**Large ribosomal subunit protein uL18 (rplR) in Escherichia coli**

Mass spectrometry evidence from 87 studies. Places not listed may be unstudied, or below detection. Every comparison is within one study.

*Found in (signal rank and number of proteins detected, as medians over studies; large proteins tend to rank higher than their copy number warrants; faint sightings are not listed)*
- cultured cells (Escherichia coli with Escherichia phage hildybeyeler); no. 49 of 2400 (1 study)
- cultured cells (Escherichia coli with Escherichia virus T7); no. 56 of 2700 (1 study)
- cultured cells (Escherichia coli with Eggerthella lenta); no. 63 of 1300 (1 study)
- cultured cells; no. 100 of 1600 (69 studies, middle half 64 to 220)
- adhered cells; no. 84 of 1000 (1 study)
- biofilm; no. 180 of 2100 (2 studies, 150 to 210)
- cultured cells (Escherichia coli with Piromyces finnis); no. 160 of 1600 (1 study)
- SNU-C5 cells (Homo sapiens with Escherichia coli); no. 4700 of 9100 (1 study)

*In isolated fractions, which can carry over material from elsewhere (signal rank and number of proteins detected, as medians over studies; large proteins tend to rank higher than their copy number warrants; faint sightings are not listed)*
- cultured cells, ribosomes; no. 10 of 260 (1 study)
- cultured cells, soluble high molecular weight fraction; no. 31 of 1800 (1 study)
- cultured cells, 50S ribosomal subunits; no. 25 of 560 (1 study)
- cultured cells, 50S ribosomal particles; no. 32 of 860 (1 study)
- cultured cells, OOPS interphase; no. 36 of 1100 (1 study)
- cultured cells, 40S particles; no. 47 of 1000 (1 study)
- cultured cells, extracellular vesicles; no. 44 of 660 (2 studies, 40 to 49)
- cultured cells, protein aggregates; no. 91 of 2400 (1 study)
- cultured cells, Tris-soluble fraction; no. 55 of 830 (1 study)
- cultured cells, insoluble fraction; no. 120 of 1500 (4 studies, 87 to 210)
- cultured cells, membrane vesicles, gradient fraction 2; no. 110 of 760 (1 study)
- cultured cells, soluble fraction; no. 210 of 2100 (1 study)
- cultured cells, Tris/Triton X-100-soluble fraction; no. 140 of 820 (1 study)
- cultured cells, inclusion bodies; no. 180 of 1100 (1 study)
- cultured cells, 30S ribosomal particles; no. 170 of 1000 (1 study)
- cultured cells, membrane vesicles, gradient fraction 10; no. 190 of 1100 (1 study)
- cultured cells, membranes; no. 230 of 1600 (2 studies, 110 to 350)
- colony biofilm, outer membrane and extracellular matrix; no. 140 of 610 (1 study)
- cultured cells, membrane vesicles, gradient fraction 11; no. 280 of 1900 (1 study)
- cultured cells, membrane vesicles; no. 260 of 1500 (1 study)
- cultured cells, membrane vesicles, gradient fraction 8; no. 340 of 2000 (1 study)
- cultured cells, membrane vesicles, gradient fraction 7; no. 380 of 2000 (1 study)
- cultured cells, membrane vesicles, gradient fraction 6; no. 410 of 2000 (1 study)
- cultured cells, membrane vesicles, gradient fraction 3; no. 400 of 1600 (1 study)
- cultured cells, membrane vesicles, gradient fraction 5; no. 450 of 2000 (1 study)
- cultured cells, membrane vesicles, gradient fraction 4; no. 480 of 2000 (1 study)

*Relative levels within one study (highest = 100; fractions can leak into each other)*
- fractions of cultured cells: membrane vesicles, gradient fraction 2 100, membrane vesicles, gradient fraction 10 64, membrane vesicles, gradient fraction 11 64, membrane vesicles 62, down to membrane vesicles, gradient fraction 6 46
- fractions of cultured cells: Tris-soluble fraction 100, Tris/Triton X-100-soluble fraction 56, Tris/SDS-soluble fraction 5

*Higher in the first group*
- 90 min outgrowth vs stationary phase (0 min) [Escherichia coli K-12 cells growing in LB]: 3.2-fold (n=2)
- corramycin (0.125x MIC) vs DMSO [Escherichia coli ATCC 25922 cells grown in LB to early stationary phase]: 1.6-fold (n=4)
- lyophilized vs flash-frozen cell pellets before bead-beating [cultured Escherichia coli K-12 MG1655 cells grown in LB broth]: 1.6-fold (n=5)
- EPEC-0 infection (2 h) vs uninfected [human SNU-C5 colorectal cancer cells]: 10-fold (n=2)
- EPEC-1 infection (2 h) vs uninfected [human SNU-C5 colorectal cancer cells]: 57-fold (n=2)
- EPEC-2 infection (2 h) vs uninfected [human SNU-C5 colorectal cancer cells]: 44-fold (n=2)
- EPEC-1 TirAA infection (2 h) vs uninfected [human SNU-C5 colorectal cancer cells]: 69-fold (n=2)

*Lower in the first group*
- 20S particles vs 30S particles, both in rneΔMTS strain [20S particles from sucrose gradients of Escherichia coli K-12 cells vs 30S ribosomal particles from sucrose gradients of Escherichia coli K-12 cells]: 4.3-fold (n=3)
- early stationary phase vs exponential phase [Escherichia coli K-12 DH5α cells grown in M9LB medium]: 1.3-fold (n=3)
- early stationary phase vs exponential phase [OOPS interphase (protein-RNA adducts) from UV-cross-linked Escherichia coli K-12 DH5α cells grown in M9LB medium]: 1.6-fold (n=3)
- evolved K4Me2 vs K4e parental strain, during mevalonate production [engineered formatotrophic Escherichia coli K4 strains carrying the mevalonate pathway plasmid]: 2-fold (n=4)
- evolved K4Me2 vs K4e parental strain [engineered formatotrophic Escherichia coli K4 strains]: 1.9-fold (n=3)
- stationary phase (22 h) vs exponential phase (3 h) [Escherichia coli BLR(DE3) cells grown in Luria Bertani broth]: 7.3-fold (n=5)

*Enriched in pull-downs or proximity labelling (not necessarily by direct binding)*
- DXPS-ABP 1 adduct pull-down vs biotin control [pull-downs from Escherichia coli MG1655 lysate with immobilized DXPS-ABP 1 adducts]: 3.7-fold (n=3, technical repeats)

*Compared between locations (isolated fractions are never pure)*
- Tris/SDS-soluble fraction vs Tris-soluble fraction [Escherichia coli K-12 MG1655 cells grown in LB to early stationary phase]: 20-fold lower (n=3)
- outer membrane vesicles vs parent whole bacteria [Escherichia coli cultured cells]: 3.1-fold higher (n=3)